# Protein PALS2 (Pals2), Mus musculus (entries 1 to 183 of 366)

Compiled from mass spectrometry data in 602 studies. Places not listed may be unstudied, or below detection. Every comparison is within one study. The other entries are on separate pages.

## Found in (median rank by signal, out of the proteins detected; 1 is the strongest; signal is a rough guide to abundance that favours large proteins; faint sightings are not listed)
• cone photoreceptors	no. 110 of 1100 (1 study)
• ML-1 cells	no. 480 of 7000 (1 study)
• sciatic nerve	no. 530 of 5500 (6 studies, 330 to 900)
• thalamus	no. 520 of 5200 (2 studies, 340 to 710)
• prefrontal cortex	no. 550 of 5600 (4 studies, 330 to 1400)
• suprachiasmatic nucleus	no. 290 of 1500 (1 study)
• MH22a cells	no. 600 of 6300 (1 study)
• astrocytes	no. 650 of 6800 (2 studies, 540 to 770)
• neural retina	no. 630 of 6200 (2 studies, 580 to 680)
• splenic red pulp macrophages	no. 720 of 6400 (1 study)
• midbrain	no. 640 of 5100 (1 study)
• circle of Willis	no. 580 of 4000 (1 study)
• cortical astrocytes	no. 760 of 6500 (1 study)
• striatum	no. 660 of 4900 (10 studies, middle half 580 to 840)
• hypothalamus	no. 610 of 3900 (9 studies, middle half 570 to 720)
• B16-F10 cells	no. 860 of 7400 (1 study)
• E0771 cells	no. 820 of 6000 (1 study)
• dorsal root ganglion	no. 960 of 7900 (3 studies, 260 to 1100)
• brain	no. 770 of 5000 (45 studies, middle half 610 to 1000)
• ventral tegmental area	no. 630 of 3200 (1 study)
• cultured hippocampal neurons	no. 740 of 4400 (1 study)
• heart left ventricle	no. 830 of 5000 (3 studies, 620 to 1600)
• cerebral cortex	no. 820 of 4800 (14 studies, middle half 660 to 940)
• cortex	no. 690 of 3400 (4 studies, 140 to 920)
• muscle	no. 730 of 3500 (2 studies, 670 to 790)
• KP-1 cells	no. 770 of 3600 (1 study)
• mixed forebrain culture	no. 740 of 3300 (1 study)
• N9 microglia	no. 1000 of 6300 (1 study)
• cerebellum	no. 780 of 3600 (11 studies, middle half 530 to 1000)
• forebrain	no. 900 of 4700 (2 studies, 730 to 1100)
• hippocampus	no. 870 of 4200 (41 studies, middle half 680 to 1000)
• cecum	no. 920 of 4200 (1 study)
• cancer-associated fibroblasts	no. 1100 of 5500 (1 study)
• lung fibroblasts	no. 1200 of 7100 (1 study)
• LLC cells	no. 1100 of 5500 (1 study)
• retina	no. 900 of 3800 (14 studies, middle half 740 to 1200)
• primary neurons	no. 1400 of 9200 (1 study)
• kidney	no. 1100 of 5100 (26 studies, middle half 820 to 1500)
• NSC-34 cells	no. 1200 of 6300 (1 study)
• dentate gyrus	no. 940 of 3800 (2 studies, 910 to 970)
• frontal cortex	no. 1200 of 5400 (2 studies, 1100 to 1300)
• B16 cells	no. 1200 of 5600 (1 study)
• J774A.1 cells	no. 1300 of 5900 (1 study)
• spermatocytes	no. 1400 of 7000 (1 study)
• CT26 cells	no. 780 of 2100 (1 study)
• hepatoma cells	no. 1600 of 8600 (1 study)
• KPK cells	no. 1000 of 3700 (1 study)
• kidney tubules	no. 1300 of 6100 (2 studies, 1300 to 1400)
• cortico-hippocampal neurons	no. 1100 of 3800 (1 study)
• nucleus accumbens	no. 720 of 1700 (4 studies, 390 to 800)
• lymph node T cells	no. 1500 of 7000 (1 study)
• cardiomyocytes	no. 1300 of 5800 (2 studies, 940 to 1800)
• peripheral nerve	no. 960 of 2900 (1 study)
• brainstem	no. 1300 of 5000 (2 studies, 1100 to 1500)
• corpus callosum	no. 1300 of 5100 (2 studies, 600 to 2000)
• Th17 cells	no. 1200 of 4600 (2 studies, 510 to 2000)
• right atrium	no. 1400 of 5500 (2 studies, 1300 to 1400)
• spleen	no. 1600 of 7500 (9 studies, middle half 880 to 1800)
• Hepa 1-6 cells	no. 1600 of 7800 (1 study)
• medial forebrain bundle	no. 720 of 1500 (1 study)
• forebrain excitatory neurons	no. 1300 of 4700 (1 study)
• left atrium	no. 1400 of 5300 (2 studies, 1300 to 1500)
• medial prefrontal cortex	no. 940 of 2400 (1 study)
• embryo head	no. 1700 of 7400 (1 study)
• MutuDC cells	no. 1500 of 6400 (1 study)
• hepatocytes	no. 1400 of 5300 (4 studies, 980 to 1900)
• olfactory bulb	no. 1200 of 3600 (3 studies, 610 to 1200)
• ventral mesencephalon	no. 750 of 1500 (1 study)
• cortical neurons	no. 1400 of 5500 (7 studies, 1200 to 2700)
• pancreatic epithelial cells	no. 1500 of 5400 (1 study)
• caudate putamen	no. 760 of 1500 (1 study)
• hippocampal neurons	no. 1800 of 8000 (1 study)
• Paneth cells (Mus musculus with Salmonella enterica)	no. 1400 of 4600 (1 study)
• spinal cord	no. 1200 of 3300 (5 studies, 810 to 1500)
• liver	no. 1500 of 4900 (79 studies, middle half 1100 to 1800)
• primary hepatocytes	no. 1500 of 4900 (2 studies)
• lens fiber cells	no. 1000 of 2300 (1 study)
• diaphragm	no. 1700 of 6100 (1 study)
• Paneth cells	no. 1400 of 4600 (1 study)
• IMG microglial cells	no. 1900 of 7700 (2 studies, 1800 to 2100)
• somites	no. 1900 of 7500 (1 study)
• anterior presomitic mesoderm	no. 1900 of 7500 (1 study)
• podocytes	no. 1900 of 7400 (1 study)
• motor cortex	no. 1000 of 2100 (1 study)
• glomerulus	no. 1800 of 6200 (4 studies, 1500 to 4300)
• Neuro-2a cells	no. 1700 of 5500 (2 studies, 1400 to 2000)
• quadriceps muscle	no. 1300 of 3100 (3 studies, 1200 to 1800)
• neural stem cells	no. 1900 of 6500 (2 studies, 1700 to 2100)
• lens	no. 1300 of 3100 (2 studies, 1200 to 1500)
• right ventricle	no. 1700 of 4900 (3 studies, 1700 to 2000)
• blood progenitor cells	no. 2200 of 8300 (1 study)
• activated CD4+ T cells	no. 1600 of 4600 (2 studies, 1400 to 1800)
• pancreatic cancer cells	no. 2000 of 7100 (1 study)
• Ba/F3 cells	no. 1700 of 4900 (3 studies, 1700 to 2000)
• intestinal organoids	no. 1800 of 5300 (2 studies, 880 to 2700)
• posterior presomitic mesoderm	no. 2100 of 7400 (1 study)
• hematopoietic progenitor cells	no. 2000 of 6600 (1 study)
• LM3 cells	no. 1900 of 5800 (1 study)
• colon epithelium (Mus musculus with Citrobacter rodentium)	no. 2000 of 6300 (1 study)
• BV-2 cells	no. 2100 of 7100 (2 studies, 1500 to 2800)
• RAW264.7 cells	no. 1800 of 5100 (4 studies, 930 to 2900)
• blood myeloid cells	no. 2000 of 6000 (1 study)
• hippocampal slice culture	no. 1100 of 1800 (1 study)
• thoracic aorta	no. 2300 of 7900 (1 study)
• immortalized bone marrow-derived macrophages	no. 1800 of 5100 (3 studies, 1600 to 2000)
• Purkinje cells	no. 1300 of 2600 (1 study)
• visceral adipose tissue	no. 2000 of 6300 (2 studies, 1500 to 2500)
• kidney medullary cells	no. 1700 of 4200 (1 study)
• skeletal muscle	no. 1600 of 3700 (12 studies, middle half 1400 to 1800)
• neuroblastoma tumor	no. 2300 of 8200 (2 studies, 1600 to 3100)
• heart	no. 1700 of 4400 (22 studies, middle half 1200 to 2100)
• reprogrammed hepatocytes	no. 1600 of 3800 (1 study)
• AML12 cells	no. 2000 of 5800 (2 studies, 1900 to 2100)
• oocytes	no. 1800 of 4700 (2 studies, 1700 to 2000)
• kidney cortex	no. 1100 of 1800 (1 study)
• peritoneal mast cells	no. 1800 of 4700 (1 study)
• head	no. 2000 of 5800 (1 study)
• left ventricle	no. 1900 of 4900 (4 studies, 1700 to 2100)
• skin fibroblasts	no. 2000 of 5400 (1 study)
• gastruloids	no. 1900 of 5000 (1 study)
• intestinal epithelial cells	no. 2300 of 7300 (1 study)
• cardiac outflow tract	no. 2200 of 6200 (1 study)
• hippocampal CA pyramidal cell layer	no. 1700 of 3800 (1 study)
• MIN6 cells	no. 2100 of 5600 (2 studies, 1800 to 2400)
• embryonic stem cells	no. 2000 of 5000 (24 studies, middle half 1500 to 2700)
• cortical cultures	no. 1800 of 4200 (1 study)
• gastrocnemius muscle	no. 1700 of 3800 (4 studies, 1300 to 2100)
• bone marrow-derived macrophages	no. 2200 of 6200 (8 studies, middle half 1700 to 3300)
• colon epithelial cells	no. 2200 of 5800 (4 studies, 1500 to 3200)
• dentate gyrus granule cell layer	no. 1700 of 3700 (1 study)
• Pfa1 cells	no. 1800 of 4100 (1 study)
• mIMCD-3 cells	no. 2100 of 5100 (2 studies, 2000 to 2100)
• spinal cord stem cell cultures	no. 2600 of 7700 (1 study)
• gonadal white adipocytes	no. 2500 of 7600 (1 study)
• T-cell blasts	no. 1900 of 4100 (1 study)
• embryonic cerebral cortex	no. 2300 of 6200 (2 studies, 2100 to 2500)
• cytotoxic T cells	no. 2400 of 6600 (5 studies, 2200 to 2700)
• subcutaneous adipose tissue	no. 2300 of 6200 (2 studies, 2000 to 2700)
• ovary	no. 2400 of 6900 (2 studies, 2100 to 2800)
• microglia	no. 2300 of 6000 (9 studies, middle half 2200 to 2700)
• cortical cultures (Mus musculus with Human alphaherpesvirus 1)	no. 1900 of 4100 (1 study)
• pluripotent stem cells	no. 2600 of 7000 (1 study)
• tibialis anterior muscle	no. 1700 of 3000 (1 study)
• activated splenocytes	no. 2200 of 5000 (1 study)
• ear dermis	no. 1400 of 2000 (1 study)
• cerebrospinal fluid	no. 1600 of 2800 (1 study)
• kidney (Mus musculus with Mouse kidney parvovirus)	no. 1400 of 2100 (1 study)
• testis	no. 2700 of 7200 (5 studies, 1800 to 3200)
• brown adipose tissue	no. 2400 of 5600 (6 studies, 1800 to 3100)
• bone marrow inflammatory monocytes	no. 2600 of 6700 (1 study)
• NIH-3T3 cells	no. 2400 of 5800 (4 studies, 1900 to 3700)
• RAW264.7 cells (Mus musculus with Streptococcus suis)	no. 1700 of 2800 (1 study)
• cerebral microvessels	no. 1500 of 2300 (1 study)
• pre-B cells	no. 1800 of 3100 (1 study)
• spermatogonia	no. 2500 of 5900 (2 studies, 2400 to 2500)
• abscess interface (Mus musculus with Staphylococcus aureus)	no. 1500 of 2200 (1 study)
• C2C12 myotubes	no. 2400 of 5400 (2 studies, 1400 to 3400)
• lung adenocarcinoma cells	no. 2400 of 5500 (1 study)
• intestine	no. 2900 of 7600 (3 studies, 2100 to 3800)
• CGR8 cells	no. 2600 of 6000 (1 study)
• AML cells	no. 2500 of 5600 (1 study)
• femur	no. 2000 of 3700 (2 studies, 830 to 3200)
• colon	no. 2600 of 6100 (6 studies, 870 to 4700)
• embryo	no. 2500 of 5400 (2 studies, 2200 to 2700)
• activated B cells	no. 3000 of 7800 (2 studies, 2800 to 3100)
• Hoxb8-FL cells	no. 1700 of 2600 (1 study)
• round spermatids	no. 2900 of 7000 (1 study)
• pancreatic islets	no. 2900 of 7200 (4 studies, 2800 to 3100)
• inhibitory forebrain neurons	no. 2100 of 3800 (1 study)
• CLU177 cells	no. 2200 of 4100 (1 study)
• CD8+ T cells	no. 2900 of 6800 (9 studies, middle half 2100 to 3000)
• colon (Mus musculus with Citrobacter rodentium)	no. 2400 of 4700 (1 study)
• pericytes	no. 2500 of 5000 (1 study)
• pancreas	no. 3000 of 7400 (2 studies, 2400 to 3700)
• mini-oocytes	no. 2700 of 6000 (1 study)
• neocortex	no. 2500 of 5100 (1 study)
• mammary tumor cells	no. 1800 of 2700 (1 study)
• thymus	no. 3100 of 7900 (2 studies, 2600 to 3700)
• fibroblasts	no. 3200 of 7900 (1 study)
• pancreatic cancer organoids	no. 2500 of 5100 (1 study)
• brain endothelial cells	no. 3000 of 7200 (1 study)
• soleus muscle	no. 2500 of 4900 (4 studies, 400 to 3100)
• calvaria	no. 2400 of 4600 (1 study)